PA14_27930 (PilZ domain-containing protein) in Pseudomonas aeruginosa [A0A0H2ZBD9]

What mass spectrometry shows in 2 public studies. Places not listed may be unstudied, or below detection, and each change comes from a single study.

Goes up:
- 24 h carbon starvation (after nitrogen starvation) vs 48 h nitrogen starvation — Pseudomonas aeruginosa UCBPP-PA14 cells in MOPS minimal medium — 1.9-fold (n=4)
- 6 h vs 1 h of growth — Pseudomonas aeruginosa PA14 liquid cultures — 1.7-fold (n=4)

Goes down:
- nutrient-replete growth vs 48 h nitrogen starvation — Pseudomonas aeruginosa UCBPP-PA14 cells in MOPS minimal medium — 28-fold (n=4)